## SAUSA300_2579, N-acetylmuramoyl-L-alanine amidase domain protein in Staphylococcus aureus [A0A0H2XI01]

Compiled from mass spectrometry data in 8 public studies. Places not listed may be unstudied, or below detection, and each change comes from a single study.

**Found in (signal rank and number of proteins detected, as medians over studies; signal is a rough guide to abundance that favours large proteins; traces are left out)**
• cultured cells: no. 850 of 1400 (5 studies, 260 to 1400)

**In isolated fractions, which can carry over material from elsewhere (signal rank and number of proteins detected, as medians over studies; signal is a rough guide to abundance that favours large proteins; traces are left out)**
• cultured cells, culture medium: no. 13 of 950 (2 studies)

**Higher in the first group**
• 500 µM 2,2-dipyridyl (6 h) vs untreated — Staphylococcus aureus USA300 LAC wild-type cells grown in TSB — 2.5-fold (n=3)
• 6 µM L15 (5 h) vs DMSO — Staphylococcus aureus USA300 Lac (JE2) cells — 3.7-fold (n=4)
• 6 h vs 3 h of growth — cells of Staphylococcus aureus USA300 LAC grown in TSB — 2.5-fold (n=4)
• 16 h vs 3 h of growth — cells of Staphylococcus aureus USA300 LAC grown in TSB — 2.8-fold (n=4)
• growth in milk vs growth on bovine serum — Staphylococcus aureus JE2 (MRSA) cultures grown on agar — 180-fold (n=5)

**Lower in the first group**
• Stk1 (pknB) disruption vs control sdrE disruption — Staphylococcus aureus USA300 JE2 transposon mutants grown overnight in Todd Hewitt broth — 2.4-fold (n=4)
• 16 h vs 3 h of growth — secreted proteins from Staphylococcus aureus USA300 LAC cultures grown in TSB — 1.8-fold (n=4)
• growth on bovine serum vs growth on BHI — Staphylococcus aureus JE2 (MRSA) cultures grown on agar — 190-fold (n=5)

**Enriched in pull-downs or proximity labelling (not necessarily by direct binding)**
• probe Cl-PM-P1 10 µM vs DMSO — probe-labelled Staphylococcus aureus USA300 cells, avidin pull-down — quantified only in Cl-P1 10 µM (n=4)
• 6 µM L15 probe vs DMSO — Staphylococcus aureus USA300 Lac (JE2) cells, UV-irradiated, biotin-clicked and streptavidin-enriched — 3.4-fold (n=4)